# Map1b (microtubule-associated protein 1B) in Cavia porcellus

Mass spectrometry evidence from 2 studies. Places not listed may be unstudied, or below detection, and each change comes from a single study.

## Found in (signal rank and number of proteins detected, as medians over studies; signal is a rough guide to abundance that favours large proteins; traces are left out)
  retina — no. 9 of 6600 (1 study)
  choroid — no. 31 of 6700 (1 study)
  sclera — no. 49 of 6100 (1 study)

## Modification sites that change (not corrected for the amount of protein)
  S1298 phosphorylation (XP_003461655.1): aortic constriction plus isoproterenol heart failure vs sham control — left ventricle free wall of guinea pig hearts — 1.4x lower (n=4)
  S1400 phosphorylation (XP_003461655.1): aortic constriction plus isoproterenol heart failure vs sham control — left ventricle free wall of guinea pig hearts — 1.5x higher (n=4)
  S1422 phosphorylation (XP_003461655.1): aortic constriction plus isoproterenol heart failure vs sham control — left ventricle free wall of guinea pig hearts — 1.5x lower (n=4)
  S562 phosphorylation (XP_003461655.1): aortic constriction plus isoproterenol heart failure vs sham control — left ventricle free wall of guinea pig hearts — 1.9x higher (n=4)